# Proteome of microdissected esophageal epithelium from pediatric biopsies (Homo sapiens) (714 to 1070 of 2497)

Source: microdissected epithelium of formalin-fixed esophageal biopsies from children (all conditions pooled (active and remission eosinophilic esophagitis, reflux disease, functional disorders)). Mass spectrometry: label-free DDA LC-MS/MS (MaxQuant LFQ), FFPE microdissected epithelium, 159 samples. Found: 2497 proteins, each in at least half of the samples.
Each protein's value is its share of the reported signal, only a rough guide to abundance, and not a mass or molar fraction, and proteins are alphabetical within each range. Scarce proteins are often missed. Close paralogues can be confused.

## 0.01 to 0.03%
Alanine--tRNA ligase, cytoplasmic (AARS1); ATP-binding cassette sub-family D member 3 (ABCD3); Costars family protein ABRACL (ABRACL); 3-ketoacyl-CoA thiolase, peroxisomal (ACAA1); Acetyl-CoA acetyltransferase, cytosolic (ACAT2); ATP-citrate synthase (ACLY); Peroxisomal acyl-coenzyme A oxidase 1 (ACOX1); Peroxisomal acyl-coenzyme A oxidase 3 (ACOX3); Alpha-centractin (ACTR1A); Alcohol dehydrogenase class-3 (ADH5); Adenosine kinase (ADK); S-adenosylhomocysteine hydrolase-like protein 1 (AHCYL1); Alpha-2-HS-glycoprotein (AHSG); Apoptosis-inducing factor 1, mitochondrial (AIFM1); Aminoacyl tRNA synthase complex-interacting multifunctional protein 1 (AIMP1); GTP:AMP phosphotransferase AK3, mitochondrial (AK3).
Aldo-keto reductase family 1 member B10 (AKR1B10); Aflatoxin B1 aldehyde reductase member 2 (AKR7A2); Delta-1-pyrroline-5-carboxylate synthase (ALDH18A1); Delta-1-pyrroline-5-carboxylate dehydrogenase, mitochondrial (ALDH4A1); Alpha-aminoadipic semialdehyde dehydrogenase (ALDH7A1); Ankyrin repeat domain-containing protein 22 (ANKRD22); Acidic leucine-rich nuclear phosphoprotein 32 family member A (ANP32A); Acidic leucine-rich nuclear phosphoprotein 32 family member B (ANP32B); Annexin A6 (ANXA6); Annexin A7 (ANXA7); Annexin A8 (ANXA8); DNA repair nuclease/redox regulator APEX1 (APEX1); Apoptosis inhibitor 5 (API5); Apolipoprotein A-II (APOA2); Apolipoprotein C-I (APOC1); Adenine phosphoribosyltransferase (APRT).
Coatomer subunit delta (ARCN1); ADP-ribosylation factor 6 (ARF6); ADP-ribosylation factor-like protein 1 (ARL1); Actin related protein 2/3 complex subunit 1A (ARPC1A); Acid ceramidase (ASAH1); Bifunctional purine biosynthesis protein ATIC (ATIC); Atlastin-3 (ATL3); Sodium/potassium-transporting ATPase subunit beta-1 (ATP1B1); ATP synthase subunit epsilon-like protein, mitochondrial (ATP5F1EP2/ATP5F1E); ATP synthase F(0) complex subunit g, mitochondrial (ATP5MG); ATP synthase peripheral stalk subunit F6, mitochondrial (ATP5PF); V-type proton ATPase subunit d 1 (ATP6V0D1); V-type proton ATPase subunit E 1 (ATP6V1E1/ATP6V1E2); Ataxin-2-like protein (ATXN2L); Mitochondrial dicarboxylate carrier (B4DLN1); BAG family molecular chaperone regulator 3 (BAG3).
BAR/IMD domain-containing adapter protein 2 (BAIAP2); Bleomycin hydrolase (BLMH); Biliverdin reductase A (BLVRA); Transcription factor BTF3 (BTF3); Mitotic checkpoint protein BUB3 (BUB3); eIF5-mimic protein 2 (BZW1); F-actin-capping protein subunit alpha-2 (CAPZA2); Calcium-regulated heat-stable protein 1 (CARHSP1); Catalase (CAT); Caveolae-associated protein 1 (CAVIN1); Carbonyl reductase [NADPH] 3 (CBR3); Chromobox protein homolog 3 (CBX3); Cell division cycle and apoptosis regulator protein 1 (CCAR1); PAT complex subunit CCDC47 (CCDC47); CD109 antigen (CD109); Hsp90 co-chaperone Cdc37 (CDC37).
Cell division cycle 5-like protein (CDC5L); Charged multivesicular body protein 4b (CHMP4B); Cold-inducible RNA-binding protein (CIRBP); Clathrin interactor 1 (CLINT1); Clathrin light chain A (CLTA); Clathrin light chain B (CLTB); Calponin-3 (CNN3); 2',3'-cyclic-nucleotide 3'-phosphodiesterase (CNP); Bifunctional coenzyme A synthase (COASY); Coatomer subunit beta (COPB1); Coatomer subunit beta' (COPB2); Coatomer subunit gamma-1 (COPG1); COP9 signalosome complex subunit 3 (COPS3); Coatomer subunit zeta-1 (COPZ1); Coronin-1B (CORO1B); Copine-1 (CPNE1).
Cleavage and polyadenylation specificity factor subunit 1 (CPSF1); Beta/gamma crystallin domain-containing protein 1 (CRYBG1); Casein kinase I isoform alpha (CSNK1A1/CSNK1A1L); Casein kinase II subunit alpha (CSNK2A1/CSNK2A3); Cytochrome b5 (CYB5A); Dolichyl-diphosphooligosaccharide--protein glycosyltransferase subunit DAD1 (DAD1); Death-associated protein-like 1 (DAPL1); Dynactin subunit 2 (DCTN2); D-dopachrome decarboxylase (DDT/DDTL); Probable ATP-dependent RNA helicase DDX6 (DDX6); ATP-dependent RNA helicase DHX15 (DHX15); Diablo IAP-binding mitochondrial protein (DIABLO); Dihydrolipoyllysine-residue acetyltransferase component of pyruvate dehydrogenase complex, mitochondrial (DLAT); Dermokine (DMKN); DnaJ homolog subfamily A member 2 (DNAJA2); DnaJ homolog subfamily B member 6 (DNAJB6).
Dual specificity protein phosphatase 19 (DUSP19); Cytoplasmic dynein 1 intermediate chain 2 (DYNC1I2); Early endosome antigen 1 (EEA1); EF-hand domain-containing protein D2 (EFHD2); EH domain-containing protein 2 (EHD2); Eukaryotic translation initiation factor 2A (EIF2A); Eukaryotic translation initiation factor 2 subunit 2 (EIF2S2); Eukaryotic translation initiation factor 3 subunit B (EIF3B); Eukaryotic translation initiation factor 3 subunit D (EIF3D); Eukaryotic translation initiation factor 3 subunit E (EIF3E); Eukaryotic translation initiation factor 3 subunit G (EIF3G); Eukaryotic translation initiation factor 3 subunit K (EIF3K); Eukaryotic translation initiation factor 3 subunit L (EIF3L); Eukaryotic translation initiation factor 5 (EIF5); Eukaryotic translation initiation factor 6 (EIF6); ELAV-like protein 1 (ELAVL1).
Echinoderm microtubule-associated protein-like 4 (EML4); Uridylate-specific endoribonuclease (ENDOU); Bifunctional glutamate/proline--tRNA ligase (EPRS1); Erlin-2 (ERLIN2); Endoplasmic reticulum resident protein 29 (ERP29); S-formylglutathione hydrolase (ESD); Epithelial splicing regulatory protein 1 (ESRP1); Extended synaptotagmin-1 (ESYT1); Oxaloacetate tautomerase FAHD1, mitochondrial (FAHD1); Protein FAM83H (FAM83H); Phenylalanine--tRNA ligase beta subunit (FARSB); Farnesyl pyrophosphate synthase (FDPS); Peptidyl-prolyl cis-trans isomerase FKBP2 (FKBP2); Peptidyl-prolyl cis-trans isomerase FKBP3 (FKBP3); Peptidyl-prolyl cis-trans isomerase FKBP4 (FKBP4); Flotillin-1 (FLOT1).
Fascin (FSCN1); Far upstream element-binding protein 1 (FUBP1); Polypeptide N-acetylgalactosaminyltransferase 5 (GALNT5); Glycine--tRNA ligase (GARS1); Glutamine amidotransferase-like class 1 domain-containing protein 3, mitochondrial (GATD3); PDZ domain-containing protein GIPC1 (GIPC1); Lactoylglutathione lyase (GLO1); GLOD4; Glutaredoxin-3 (GLRX3); GMP synthase [glutamine-hydrolyzing] (GMPS); Guanine nucleotide-binding protein G(I)/G(S)/G(O) subunit gamma-5 (GNG5); Aspartate aminotransferase, cytoplasmic (GOT1); Glycerol-3-phosphate dehydrogenase, mitochondrial (GPD2); Glyoxylate reductase/hydroxypyruvate reductase (GRHPR); GrpE protein homolog 1, mitochondrial (GRPEL1); Eukaryotic peptide chain release factor GTP-binding subunit ERF3A (GSPT1).
Glutathione synthetase (GSS); Glutathione S-transferase omega-1 (GSTO1); Histidine--tRNA ligase, cytoplasmic (HARS1); Histone deacetylase 1 (HDAC1); Vigilin (HDLBP); Heme-binding protein 2 (HEBP2); 3-hydroxyisobutyryl-CoA hydrolase, mitochondrial (HIBCH); Adenosine 5'-monophosphoramidase HINT1 (HINT1); HLA class I histocompatibility antigen, B alpha chain (HLA-B); Hydroxymethylglutaryl-CoA synthase, cytoplasmic (HMGCS1); Heme oxygenase 2 (HMOX2); Heterogeneous nuclear ribonucleoprotein U-like protein 2 (HNRNPUL2); Haptoglobin (HP); Heat shock-related 70 kDa protein 2 (HSPA2); Hypoxia up-regulated protein 1 (HYOU1); Isocitrate dehydrogenase [NAD] subunit alpha, mitochondrial (IDH3A).
Immunoglobulin heavy constant gamma 2 (IGHG2); Immunoglobulin heavy constant gamma 4 (IGHG4); Immunoglobulin kappa variable 3-20 (IGKV3-20); Interleukin enhancer-binding factor 3 (ILF3); 2-hydroxyacyl-CoA lyase 2 (ILVBL); Importin-7 (IPO7); Jupiter microtubule associated homolog 2 (JPT2); Lysine--tRNA ligase (KARS1); KH domain-containing, RNA-binding, signal transduction-associated protein 1 (KHDRBS1); Kinesin-1 heavy chain (KIF5B); Kallikrein-10 (KLK10); Keratin, type II cytoskeletal 71 (KRT71); Keratin, type II cytoskeletal 2 oral (KRT76); Keratin, type II cytoskeletal 80 (KRT80); Kinectin (KTN1); Leucine--tRNA ligase, cytoplasmic (LARS1).
Plastin-2 (LCP1); Galectin-3-binding protein (LGALS3BP); LIM domain and actin-binding protein 1 (LIMA1); Protein lin-7 homolog C (LIN7C); Protein ERGIC-53 (LMAN1); Vesicular integral-membrane protein VIP36 (LMAN2); LIM domain only protein 7 (LMO7); Leucine-rich repeat-containing protein 47 (LRRC47); Leucine-rich repeat-containing protein 59 (LRRC59); Acyl-protein thioesterase 2 (LYPLA2); Lysozyme C (LYZ); Amine oxidase [flavin-containing] A (MAOA); Dual specificity mitogen-activated protein kinase kinase 2 (MAP2K2); Mitogen-activated protein kinase 1 (MAPK1); S-adenosylmethionine synthase isoform type-2 (MAT2A); 3-mercaptopyruvate sulfurtransferase (MPST).
S-methyl-5'-thioadenosine phosphorylase (MTAP); C-1-tetrahydrofolate synthase, cytoplasmic (MTHFD1); Myotrophin (MTPN); Interferon-induced GTP-binding protein Mx1 (MX1); Unconventional myosin-Ie (MYO1E); Myoferlin (MYOF); Nucleosome assembly protein 1-like 1 (NAP1L1); Nucleosome assembly protein 1-like 4 (NAP1L4); Alpha-soluble NSF attachment protein (NAPA); Nuclear distribution protein nudE homolog 1 (NDE1/NDEL1); Protein NDRG2 (NDRG2); NADH dehydrogenase [ubiquinone] 1 alpha subcomplex subunit 10, mitochondrial (NDUFA10); NADH dehydrogenase [ubiquinone] 1 alpha subcomplex subunit 13 (NDUFA13); NADH dehydrogenase [ubiquinone] 1 alpha subcomplex subunit 2 (NDUFA2); Cytochrome c oxidase subunit NDUFA4 (NDUFA4); NADH dehydrogenase [ubiquinone] 1 alpha subcomplex subunit 5 (NDUFA5).
NADH dehydrogenase [ubiquinone] 1 beta subcomplex subunit 9 (NDUFB9); NADH-ubiquinone oxidoreductase 75 kDa subunit, mitochondrial (NDUFS1); NADH dehydrogenase [ubiquinone] iron-sulfur protein 3, mitochondrial (NDUFS3); NADH dehydrogenase [ubiquinone] iron-sulfur protein 4, mitochondrial (NDUFS4); NADH dehydrogenase [ubiquinone] iron-sulfur protein 8, mitochondrial (NDUFS8); NADH dehydrogenase [ubiquinone] flavoprotein 1, mitochondrial (NDUFV1); NADH dehydrogenase [ubiquinone] flavoprotein 2, mitochondrial (NDUFV2); Nucleolar and coiled-body phosphoprotein 1 (NOLC1); NSFL1 cofactor p47 (NSFL1C); Cytosolic purine 5'-nucleotidase (NT5C2); Nucleobindin-2 (NUCB2); Cleavage and polyadenylation specificity factor subunit 5 (NUDT21); OCIA domain-containing protein 1 (OCIAD1); 2-oxoglutarate dehydrogenase complex component E1 (OGDH); Alpha-1-acid glycoprotein 1 (ORM1); Ubiquitin thioesterase OTUB1 (OTUB1).
Platelet-activating factor acetylhydrolase IB subunit alpha2 (PAFAH1B2); Bifunctional phosphoribosylaminoimidazole carboxylase/phosphoribosylaminoimidazole succinocarboxamide synthetase (PAICS); Protein-L-isoaspartate(D-aspartate) O-methyltransferase (PCMT1); Proliferating cell nuclear antigen (PCNA); 28 kDa heat- and acid-stable phosphoprotein (PDAP1); Programmed cell death protein 6 (PDCD6); Pyruvate dehydrogenase E1 component subunit alpha, somatic form, mitochondrial (PDHA1); PDZ and LIM domain protein 4 (PDLIM4); Pyridoxal kinase (PDXK); Xaa-Pro dipeptidase (PEPD); ATP-dependent 6-phosphofructokinase, platelet type (PFKP); Serine/threonine-protein phosphatase PGAM5, mitochondrial (PGAM5); 6-phosphogluconolactonase (PGLS); Membrane-associated progesterone receptor component 2 (PGRMC2); Phosphomevalonate kinase (PMVK); Pinin (PNN).
Inorganic pyrophosphatase 2, mitochondrial (PPA2); RelA-associated inhibitor (PPP1R13L); Peroxiredoxin-4 (PRDX4); Bone marrow proteoglycan (PRG2); Pre-mRNA-processing factor 19 (PRPF19); Proteasome subunit alpha type-5 (PSMA5); Proteasome subunit beta type-2 (PSMB2); Proteasome subunit beta type-3 (PSMB3); Proteasome subunit beta type-4 (PSMB4); Proteasome subunit beta type-6 (PSMB6); Proteasome subunit beta type-8 (PSMB8); 26S proteasome regulatory subunit 4 (PSMC1); 26S proteasome regulatory subunit 7 (PSMC2); 26S proteasome regulatory subunit 6A (PSMC3); 26S proteasome regulatory subunit 6B (PSMC4); 26S proteasome regulatory subunit 8 (PSMC5).
26S proteasome regulatory subunit 10B (PSMC6); 26S proteasome non-ATPase regulatory subunit 1 (PSMD1); 26S proteasome non-ATPase regulatory subunit 12 (PSMD12); 26S proteasome non-ATPase regulatory subunit 2 (PSMD2); 26S proteasome non-ATPase regulatory subunit 3 (PSMD3); 26S proteasome non-ATPase regulatory subunit 5 (PSMD5); 26S proteasome non-ATPase regulatory subunit 6 (PSMD6); 26S proteasome non-ATPase regulatory subunit 7 (PSMD7); Prothymosin alpha (PTMA); Apoptosis-associated speck-like protein containing a CARD (PYCARD); Glycogen phosphorylase, brain form (PYGB); Glycogen phosphorylase, liver form (PYGL); Rab11 family-interacting protein 1 (RAB11FIP1); Ras-related protein Rab-1A (RAB1A); Ras-related protein Rab-25 (RAB25); Rab3 GTPase-activating protein non-catalytic subunit (RAB3GAP2).
Ras-related protein Ral-B (RALB); RNA-binding protein Raly (RALY); Ran-specific GTPase-activating protein (RANBP1); Arginine--tRNA ligase, cytoplasmic (RARS1); RNA-binding protein 14 (RBM14); RNA-binding protein 39 (RBM39); Receptor expression-enhancing protein 5 (REEP5); Large ribosomal subunit protein eL36 (RPL36); Small ribosomal subunit protein uS14 (RPS29); Ribosome-binding protein 1 (RRBP1); Ras suppressor protein 1 (RSU1); RNA-splicing ligase RtcB homolog (RTCB); RNA transcription, translation and transport factor protein (RTRAF); RuvB-like 1 (RUVBL1); Sterile alpha motif domain-containing protein 9 (SAMD9); Deoxynucleoside triphosphate triphosphohydrolase SAMHD1 (SAMHD1).
Small COPII coat GTPase SAR1A (SAR1A); Specifically androgen-regulated gene protein (SARG); SAP domain-containing ribonucleoprotein (SARNP); Serine--tRNA ligase, cytoplasmic (SARS1); Sterol carrier protein 2 (SCP2); Protein scribble homolog (SCRIB); Succinate dehydrogenase [ubiquinone] iron-sulfur subunit, mitochondrial (SDHB); Vesicle-trafficking protein SEC22b (SEC22B); Protein transport protein Sec31A (SEC31A); Protein transport protein Sec61 subunit beta (SEC61B); Septin-10 (SEPTIN10); Septin-2 (SEPTIN2); Serpin B6 (SERPINB6); Splicing factor 1 (SF1); Splicing factor 3B subunit 1 (SF3B1); Splicing factor 3B subunit 3 (SF3B3).
Endophilin-B1 (SH3GLB1); Serine hydroxymethyltransferase, mitochondrial (SHMT2); Amino acid transporter heavy chain SLC3A2 (SLC3A2); Band 3 anion transport protein (SLC4A1); SRA stem-loop-interacting RNA-binding protein, mitochondrial (SLIRP); SWI/SNF complex subunit SMARCC1 (SMARCC1); Small nuclear ribonucleoprotein-associated proteins B and B' (SNRPB/SNRPN); Small nuclear ribonucleoprotein Sm D2 (SNRPD2); Small nuclear ribonucleoprotein G (SNRPG/SNRPGP15); NHP2-like protein 1 (SNU13); Signal peptidase complex subunit 2 (SPCS2); Serrate RNA effector molecule homolog (SRRT); Serine/arginine-rich splicing factor 10 (SRSF10); Single-stranded DNA-binding protein, mitochondrial (SSBP1); Translocon-associated protein subunit alpha (SSR1); Translocon-associated protein subunit delta (SSR4).
Double-stranded RNA-binding protein Staufen homolog 1 (STAU1); Stomatin-like protein 2, mitochondrial (STOML2); Dolichyl-diphosphooligosaccharide--protein glycosyltransferase subunit STT3A (STT3A); SUN domain-containing protein 2 (SUN2); Antigen peptide transporter 2 (TAP2); TAR DNA-binding protein 43 (TARDBP); Threonine--tRNA ligase 1, cytoplasmic (TARS1); Tubulin-specific chaperone A (TBCA); Very-long-chain enoyl-CoA reductase (TECR); Mitochondrial import inner membrane translocase subunit Tim13 (TIMM13); Tight junction protein 1 (TJP1); Transmembrane protein 40 (TMEM40); Transmembrane protease serine 11E (TMPRSS11E); Thioredoxin-related transmembrane protein 1 (TMX1); 182 kDa tankyrase-1-binding protein (TNKS1BP1); TOM1-like protein 2 (TOM1L2).
Tripartite motif-containing protein 16 (TRIM16); Transcription intermediary factor 1-beta (TRIM28); Translin (TSN); Tubulin alpha-1C chain (TUBA1C); Twinfilin-2 (TWF2); Thioredoxin domain-containing protein 5 (TXNDC5); Splicing factor U2AF 65 kDa subunit (U2AF2); SUMO-conjugating enzyme UBC9 (UBE2I); Ubiquilin-1 (UBQLN1); UDP-glucose 6-dehydrogenase (UGDH); UTP--glucose-1-phosphate uridylyltransferase (UGP2); Ubiquitin carboxyl-terminal hydrolase 5 (USP5); Ubiquitin carboxyl-terminal hydrolase 9X (USP9X); Vesicle-associated membrane protein 3 (VAMP3/VAMP2); Vacuolar protein sorting-associated protein 29 (VPS29); Vacuolar protein sorting-associated protein 4B (VPS4B).
Visinin-like protein 1 (VSNL1); Tyrosine--tRNA ligase, cytoplasmic (YARS1); 14-3-3 protein eta (YWHAH); Zinc finger CCCH domain-containing protein 15 (ZC3H15); Palmitoyltransferase ZDHHC5 (ZDHHC5).